## rplA (Large ribosomal subunit protein uL1), Proteus mirabilis

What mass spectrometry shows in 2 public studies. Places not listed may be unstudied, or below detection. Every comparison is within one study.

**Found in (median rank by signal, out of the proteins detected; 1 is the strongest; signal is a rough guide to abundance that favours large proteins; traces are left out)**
* cultured cells — #10 of 1700 (1 study)
* biofilm (Proteus mirabilis with Escherichia coli) — #18 of 5300 (1 study)
* biofilm (Proteus mirabilis with Escherichia coli with Enterococcus faecalis) — #23 of 5700 (1 study)
* biofilm (Proteus mirabilis with Enterococcus faecalis) — #32 of 5000 (1 study)